IGHV3-66 Immunoglobulin heavy variable 3-66 in Homo sapiens [A0A0C4DH42]

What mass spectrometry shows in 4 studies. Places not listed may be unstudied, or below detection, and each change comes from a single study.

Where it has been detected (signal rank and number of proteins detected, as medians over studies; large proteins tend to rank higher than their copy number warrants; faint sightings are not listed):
synovial fluid: no. 51 of 180 (1 study)
bronchoalveolar lavage fluid: no. 1300 of 3300 (2 studies, 840 to 1800)

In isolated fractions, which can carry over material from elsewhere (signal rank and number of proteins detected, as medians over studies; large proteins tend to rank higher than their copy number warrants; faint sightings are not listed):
angular gyrus, sarkosyl-insoluble fraction: no. 1000 of 4000 (1 study)